Danio rerio ela3l (Elastase 3 like isoform X1) [A0A8M9QDY3]

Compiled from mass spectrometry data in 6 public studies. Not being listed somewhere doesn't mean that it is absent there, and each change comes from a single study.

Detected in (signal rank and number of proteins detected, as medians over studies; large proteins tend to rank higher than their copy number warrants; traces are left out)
- gastrointestinal tract — #2 of 1700 (1 study)
- gut — #150 of 480 (1 study)
- testis — #280 of 1100 (1 study)
- liver — #1500 of 3000 (2 studies, 150 to 2800)
- sperm — #2600 of 4700 (1 study)

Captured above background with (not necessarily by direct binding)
- BONCAT (DBCO-agarose click) pull-downs from whole zebrafish larvae | AHA-labeled (4 mM, 48 h) vs unlabeled control | 11x (n=3)